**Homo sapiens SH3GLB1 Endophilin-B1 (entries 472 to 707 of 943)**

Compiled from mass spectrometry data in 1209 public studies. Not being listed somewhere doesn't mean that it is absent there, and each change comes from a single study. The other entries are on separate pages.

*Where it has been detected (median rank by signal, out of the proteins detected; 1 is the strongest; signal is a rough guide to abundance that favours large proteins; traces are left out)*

  spleen: rank 1600 of 3200 (1 study)
  Ishikawa cells: rank 2100 of 5400 (2 studies, 2000 to 2100)
  SCC61 cells: rank 1600 of 3300 (1 study)
  iPSC-derived cardioids: rank 1900 of 4600 (1 study)
  HepG2 cells: rank 2200 of 6200 (19 studies, middle half 1800 to 2700)
  HFF-1 cells (Homo sapiens with Human betaherpesvirus 5): rank 2000 of 5100 (1 study)
  T cells: rank 1800 of 3900 (6 studies, 1100 to 2400)
  monocyte-derived mature dendritic cells (Homo sapiens with Human alphaherpesvirus 1): rank 1800 of 3900 (1 study)
  OCI cells: rank 1500 of 2900 (1 study)
  iPS cells: rank 2400 of 7100 (2 studies, 2200 to 2600)
  induced regulatory T cells: rank 1700 of 3500 (1 study)
  RT-112 cells: rank 1500 of 2600 (2 studies, 1200 to 1700)
  lung alveoli: rank 1200 of 1700 (1 study)
  pelvis bone marrow: rank 2100 of 5500 (1 study)
  GP2d cells: rank 2300 of 6200 (1 study)
  right ventricle myocardium: rank 1500 of 2600 (1 study)
  HMC3 cells: rank 2600 of 8100 (2 studies, 2200 to 3000)
  HGEK-16 gingival keratinocytes (Homo sapiens with Aggregatibacter aphrophilus with Aggregatibacter actinomycetemcomitans): rank 1700 of 3300 (1 study)
  HT-1080 cells: rank 2100 of 5000 (5 studies, 1800 to 2600)
  DLD-1 cells: rank 2200 of 5600 (6 studies, 1700 to 3200)
  A-498 cells: rank 2100 of 5300 (2 studies, 2000 to 2200)
  SUM159PT cells: rank 2200 of 5600 (5 studies, 1600 to 3000)
  epidermis of skin equivalent: rank 1800 of 3700 (1 study)
  Hs 766T cells: rank 1400 of 2400 (2 studies, 1300 to 1500)
  EA.hy926 cells: rank 2600 of 7900 (2 studies, 2500 to 2600)
  foreskin fibroblasts: rank 2000 of 4900 (2 studies, 1200 to 2800)
  CD8+ T cells: rank 1400 of 2400 (2 studies, 1200 to 1600)
  MIA PaCa-2 cells: rank 2300 of 6100 (9 studies, middle half 1900 to 2800)
  Tig120 fibroblasts: rank 1700 of 3500 (1 study)
  oral squamous cell carcinoma: rank 2000 of 4600 (1 study)
  A549-ACE2 cells (Homo sapiens with Severe acute respiratory syndrome coronavirus 2): rank 2200 of 5700 (3 studies, 1500 to 2700)
  mature monocyte-derived dendritic cells (Homo sapiens with human herpesvirus 2): rank 1800 of 3800 (1 study)
  NCI-H292 cells: rank 1300 of 2000 (1 study)
  breast cell lines: rank 1400 of 2300 (1 study)
  SW480 and SW620 cells: rank 1800 of 3700 (1 study)
  nasal epithelium ALI culture: rank 1900 of 4300 (1 study)
  colon organoids: rank 2500 of 7500 (1 study)
  teratoma: rank 1700 of 3400 (1 study)
  enteroids: rank 2300 of 6300 (1 study)
  OPM-2 cells: rank 2700 of 8100 (1 study)
  prostate cancer cells: rank 2700 of 8400 (2 studies, 1700 to 3700)
  skeletal muscle fibers: rank 1300 of 2000 (4 studies, 860 to 1600)
  pancreas: rank 1800 of 3600 (6 studies, 1300 to 2000)
  pelvis: rank 2200 of 5400 (1 study)
  prostate: rank 1500 of 2500 (3 studies, 1300 to 1700)
  metastatic tumor: rank 1400 of 2100 (1 study)
  HFFF-TERT fibroblasts (Homo sapiens with Human betaherpesvirus 5): rank 2500 of 7000 (2 studies, 2200 to 2800)
  HSB-2 cells: rank 1700 of 3300 (1 study)
  CD8+ T cell clones: rank 1600 of 2800 (1 study)
  melanoma tumor: rank 1600 of 2700 (1 study)
  hTERT-BJ-5ta fibroblasts: rank 1400 of 2300 (1 study)
  SIG-M5 cells: rank 2300 of 5800 (1 study)
  uterine fluid: rank 1500 of 2400 (1 study)
  mature monocyte-derived dendritic cells: rank 1800 of 3800 (1 study)
  WI-38 cells: rank 1500 of 2500 (1 study)
  HSMM-C3 cells: rank 1900 of 4100 (1 study)
  K562 cells: rank 2400 of 6200 (19 studies, middle half 1900 to 2800)
  A549-ACE2 cells: rank 2300 of 5700 (3 studies, 1600 to 2900)
  HAP1 cells: rank 2500 of 7100 (10 studies, middle half 2400 to 3000)
  NCI-H660 cells: rank 2900 of 9500 (1 study)
  HGEK-16 gingival keratinocytes (Homo sapiens with Aggregatibacter actinomycetemcomitans): rank 1700 of 3300 (1 study)
  AMO-1 cells: rank 1600 of 2600 (1 study)
  cortical neurons: rank 1400 of 2200 (1 study)
  SGBS preadipocytes: rank 1500 of 2600 (1 study)
  A549-hACE2 cells (Homo sapiens with Severe acute respiratory syndrome coronavirus 2): rank 2500 of 6700 (1 study)
  monocytes (Homo sapiens with Zika virus): rank 1600 of 2800 (1 study)
  A549-hACE2 cells: rank 2500 of 6700 (1 study)
  PLB-985 cells: rank 2400 of 5900 (1 study)
  parietal cortex: rank 1900 of 3700 (1 study)
  tonsil: rank 2200 of 5000 (1 study)
  SCaBER cells: rank 2300 of 5400 (1 study)
  paraganglioma: rank 1800 of 3500 (1 study)
  intrahepatic cholangiocarcinoma cell lines: rank 1600 of 2700 (1 study)
  mature monocyte-derived dendritic cells (Homo sapiens with human herpesvirus 1): rank 1900 of 3800 (1 study)
  HBLAK cells: rank 1500 of 2400 (1 study)
  stem cell-derived cerebral organoids: rank 2300 of 5600 (1 study)
  OCI-AML3 cells: rank 2200 of 5100 (2 studies, 1800 to 2600)
  HEL cells: rank 2300 of 5500 (1 study)
  HGEK-16 gingival keratinocytes (Homo sapiens with Aggregatibacter aphrophilus): rank 1800 of 3300 (1 study)
  BeWo b30 cells: rank 2000 of 4000 (1 study)
  OE33 cells: rank 2100 of 4600 (2 studies, 1900 to 2300)
  SCC13 cells: rank 2000 of 4400 (1 study)
  SK-HEP-1 cells: rank 1900 of 3600 (1 study)
  NB4 cells: rank 2200 of 4900 (2 studies, 2000 to 2300)
  intermediate monocytes: rank 2000 of 4100 (1 study)
  AML cells: rank 2400 of 6000 (3 studies, 1300 to 2800)
  IGROV1 cells: rank 2300 of 5200 (1 study)
  Huh1 cells: rank 2400 of 5900 (2 studies, 2300 to 2500)
  SH-SY5Y cells: rank 2700 of 7500 (13 studies, middle half 2300 to 3000)
  CFPAC-1 cells: rank 1500 of 2300 (1 study)
  BEAS-2B cells: rank 2300 of 5200 (2 studies, 1800 to 2700)
  neural stem cells: rank 2900 of 8400 (2 studies, 1900 to 3900)
  HPAC cells: rank 1600 of 2400 (3 studies, 1400 to 1700)
  RCC4 cells: rank 2500 of 6300 (1 study)
  LN-229 cells: rank 1700 of 2900 (1 study)
  Ewing sarcoma cells: rank 2700 of 7300 (1 study)
  SUIT-2 cells: rank 1500 of 2100 (1 study)
  PL45 cells: rank 1600 of 2500 (1 study)
  CaOV3 cells: rank 2300 of 5000 (1 study)
  HPB-ALL cells: rank 1800 of 3200 (1 study)
  cardiac microtissue: rank 1800 of 3300 (1 study)
  SK-MEL-2 cells: rank 2600 of 6600 (1 study)
  gastric cancer cell lines: rank 2800 of 7500 (1 study)
  SUP-T1 cells: rank 1800 of 3100 (1 study)
  neurons: rank 2400 of 5800 (1 study)
  CHME3 cells: rank 2000 of 3800 (1 study)
  meninges: rank 1800 of 3100 (1 study)
  HEK293T cells (Homo sapiens with Severe acute respiratory syndrome coronavirus 2): rank 2300 of 5200 (1 study)
  U1 cells (Homo sapiens with Human immunodeficiency virus 1): rank 2600 of 6400 (1 study)
  cerebellum: rank 2000 of 3700 (5 studies, 1700 to 2500)
  HFE145 cells: rank 1600 of 2400 (1 study)
  SKOV3-IP1 cells: rank 2600 of 6300 (1 study)
  UPMM3 cells: rank 1800 of 3200 (1 study)
  MKN45 cells: rank 1600 of 2400 (1 study)
  ALL-SIL cells: rank 1900 of 3300 (1 study)
  frontal lobe: rank 1800 of 3000 (1 study)
  thyroid gland: rank 2100 of 4100 (2 studies, 1700 to 2500)
  cultured cancer cells: rank 3000 of 8300 (1 study)
  LM2 cells: rank 2800 of 7400 (1 study)
  WM-266-4 cells: rank 1600 of 2500 (1 study)
  MOLM-13 cells: rank 2900 of 7600 (2 studies, 1900 to 3800)
  RH36 cells: rank 2100 of 4300 (1 study)
  SU.86.86 cells: rank 2900 of 7900 (1 study)
  right atrial appendage: rank 2100 of 3900 (1 study)
  A549 cells: rank 2700 of 6500 (23 studies, middle half 2200 to 2900)
  NCH82 cells: rank 1700 of 2600 (1 study)
  NCI-H1568 cells: rank 2800 of 7200 (1 study)
  CCRF-CEM cells: rank 2000 of 3600 (1 study)
  LS180 cells: rank 3500 of 11000 (1 study)
  MCF-7 cells: rank 2800 of 7200 (13 studies, middle half 2300 to 4100)
  double-positive cells: rank 2500 of 5800 (1 study)
  stratum corneum: rank 2000 of 3500 (1 study)
  Huh-7 Lunet cells: rank 1700 of 2700 (1 study)
  KYSE-270 cells: rank 3000 of 8300 (1 study)
  A2780 cells: rank 2600 of 6100 (4 studies, 1300 to 3000)
  1BR3-hTERT cells: rank 2900 of 7400 (1 study)
  THP-1 cells (Homo sapiens with Semliki Forest virus): rank 2400 of 4900 (1 study)
  HGEK-16 gingival keratinocytes: rank 1900 of 3100 (1 study)
  MUTZ-3 cells: rank 2200 of 4200 (1 study)
  sputum: rank 1700 of 2600 (1 study)
  tumor pericytes: rank 2500 of 5600 (1 study)
  macrophages: rank 2000 of 3600 (2 studies, 1800 to 2200)
  occipital cortex: rank 2100 of 3800 (1 study)
  PEER cells: rank 2000 of 3400 (1 study)
  Patu-T cells: rank 1800 of 2800 (1 study)
  embryonic stem cells: rank 2900 of 7200 (5 studies, 2200 to 3300)
  HepAD38 cells: rank 2200 of 4400 (1 study)
  SW1463 cells: rank 3100 of 8600 (1 study)
  telencephalic organoids: rank 2600 of 5900 (1 study)
  iPSC-derived neural cells: rank 3100 of 8300 (1 study)
  dorsolateral prefrontal cortex: rank 1800 of 2800 (1 study)
  SQ20B cells: rank 1900 of 3200 (1 study)
  vertebra bone marrow: rank 2500 of 5400 (1 study)
  ileum: rank 2000 of 3500 (1 study)
  trophectoderm-like cells: rank 3200 of 8600 (1 study)
  kidney cortex: rank 2700 of 6200 (1 study)
  skin tumor: rank 2800 of 6500 (1 study)
  N/TERT-1 keratinocytes: rank 2900 of 6900 (1 study)
  OMM2.5 cells: rank 2000 of 3400 (1 study)
  iris: rank 1800 of 2800 (1 study)
  H460 cells: rank 2800 of 6500 (1 study)
  acute myeloid leukemia cells: rank 2300 of 4300 (1 study)
  anterior lens capsule: rank 2600 of 5500 (1 study)
  SK-N-BE(2) cells (Homo sapiens with Human alphaherpesvirus 3): rank 2600 of 5600 (1 study)
  DKFZ-BT40 cells: rank 2600 of 5600 (1 study)
  low-density neutrophils: rank 2000 of 3200 (1 study)
  BE(2)-C cells: rank 3000 of 7400 (1 study)
  A549 cells (Homo sapiens with Influenza A virus): rank 2900 of 7100 (4 studies, 2500 to 3500)
  SW620 cells: rank 2900 of 6800 (3 studies, 2000 to 3100)
  liver metastasis: rank 3000 of 7000 (1 study)
  medulla oblongata: rank 1900 of 2900 (1 study)
  BT40 cells: rank 2400 of 4600 (1 study)
  meibomian gland carcinoma cells: rank 2200 of 3800 (1 study)
  A375 cells: rank 2800 of 6000 (12 studies, middle half 2300 to 3200)
  pluripotent stem cells: rank 2700 of 5600 (1 study)
  UPMM2 cells: rank 2000 of 3000 (1 study)
  iPSC-derived podocytes: rank 2100 of 3400 (1 study)
  BxPC-3 cells: rank 2100 of 3300 (3 studies, 1600 to 2100)
  KM12 cells: rank 2300 of 4300 (1 study)
  KARPAS-45 cells: rank 2100 of 3400 (1 study)
  LGG275 astrocytoma cells: rank 2600 of 5300 (1 study)
  A549 cells (Homo sapiens with Severe acute respiratory syndrome coronavirus 2): rank 2400 of 4500 (3 studies, 2400 to 2700)
  MEL202 R625G-DEG cells: rank 3200 of 7900 (1 study)
  renal proximal tubular epithelial cells: rank 3100 of 7500 (1 study)
  renal proximal tubular epithelial cells (Homo sapiens with BK polyomavirus): rank 3100 of 7500 (1 study)
  Calu-3 cells: rank 3100 of 7400 (2 studies, 2500 to 3700)
  skull bone marrow: rank 2400 of 4300 (1 study)
  ERα-CALUX cells: rank 2500 of 4700 (1 study)
  LNCaP cells: rank 3200 of 7600 (2 studies, 2000 to 4400)
  HCT-15 cells: rank 2800 of 5900 (2 studies, 1700 to 3900)
  BT-20 cells: rank 2800 of 6000 (2 studies, 2000 to 3700)
  KM12L4a cells: rank 2800 of 5600 (1 study)
  Huh7 cells: rank 3100 of 7400 (9 studies, middle half 2600 to 4200)
  colorectal cancer organoids: rank 2900 of 6300 (2 studies, 2100 to 3700)
  IMR-32 cells: rank 2100 of 3200 (1 study)
  NBL-S cells: rank 2300 of 3900 (1 study)
  Huh7 cells (Homo sapiens with Severe acute respiratory syndrome coronavirus 2): rank 2800 of 5900 (2 studies, 1100 to 4500)
  SK-N-SH cells (Homo sapiens with West Nile virus): rank 2100 of 3200 (1 study)
  craniopharyngioma: rank 2200 of 3600 (1 study)
  TEX cells: rank 3000 of 6800 (1 study)
  DU145 cells: rank 2900 of 6200 (2 studies, 2700 to 3200)
  liver: rank 2600 of 4900 (13 studies, middle half 2200 to 3000)
  LUHMES cells: rank 2600 of 4700 (2 studies, 2500 to 2600)
  MKL-1 cells (Homo sapiens with Merkel cell polyomavirus): rank 2300 of 3900 (1 study)
  HL-60 cells: rank 2800 of 5700 (3 studies, 2000 to 3500)
  MOLT-16 cells: rank 2200 of 3400 (1 study)
  VCaP cells: rank 3000 of 6300 (2 studies, 2300 to 3600)
  iPSC-derived neuronal cells: rank 3300 of 7600 (1 study)
  JeKo-1 cells: rank 2800 of 5500 (1 study)
  Huh7 cells (Homo sapiens with SARS coronavirus): rank 3000 of 6500 (1 study)
  thymus: rank 2100 of 3100 (1 study)
  ovarian clear cell carcinoma cells: rank 3000 of 6100 (1 study)
  2102Ep cells: rank 2100 of 3200 (1 study)
  DKFZ-BT66 cells: rank 2900 of 5700 (1 study)
  Merkel cell carcinoma xenograft tumor (Homo sapiens with Mus musculus): rank 3900 of 11000 (1 study)
  NIH:OVCAR-3 cells: rank 2700 of 4900 (1 study)
  urothelial tumor cells: rank 2400 of 3700 (1 study)
  SW480 cells: rank 3200 of 6900 (7 studies, 1400 to 4000)
  HCT116 cells: rank 3000 of 6100 (22 studies, middle half 2400 to 3700)
  293T cells: rank 2800 of 5400 (2 studies, 1800 to 3800)
  HLE-B3 cells: rank 2600 of 4600 (1 study)
  kidney tubulointerstitium: rank 3200 of 6800 (1 study)
  MelJuSo cells: rank 3200 of 6700 (1 study)
  SK-N-SH cells (Homo sapiens with Japanese encephalitis virus): rank 2200 of 3200 (1 study)
  ACHN cells: rank 2300 of 3400 (1 study)
  JSQ-3 cells: rank 2300 of 3300 (1 study)
  22Rv1 cells: rank 2800 of 5100 (6 studies, 1200 to 3800)
  SK-N-SH cells: rank 2300 of 3300 (1 study)
  PeTa cells: rank 2400 of 3700 (1 study)
  OCI-Ly1 cells: rank 3600 of 7900 (1 study)
  Hep3B2.1-7 cells: rank 3200 of 6600 (1 study)
  GSC456 glioblastoma stem cells: rank 3400 of 7000 (1 study)
  pancreatic stellate cells: rank 2600 of 4200 (1 study)
  C3A cells: rank 2400 of 3400 (1 study)
  urothelial tumoroids: rank 2500 of 3800 (1 study)
  proximal tubular epithelial cells: rank 3200 of 6400 (1 study)